# Semaphorin 7A (SEMA7A) in Bos taurus [A0A3Q1NI92]

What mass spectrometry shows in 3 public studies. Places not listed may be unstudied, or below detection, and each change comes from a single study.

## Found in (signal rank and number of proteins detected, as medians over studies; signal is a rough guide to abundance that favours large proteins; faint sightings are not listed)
vitreous humor [#250 of 1200 (1 study)]
myoblasts [#3100 of 4800 (1 study)]

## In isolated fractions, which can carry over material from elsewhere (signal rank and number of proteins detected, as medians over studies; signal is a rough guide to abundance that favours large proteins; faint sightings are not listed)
uterine fluid, extracellular vesicles [#360 of 2100 (1 study)]

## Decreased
conventional differentiation medium vs undifferentiated myoblasts in myoblast medium, in primary bovine myoblast lines derived from skeletal muscle and expanded in culture: 2.7× (n=2)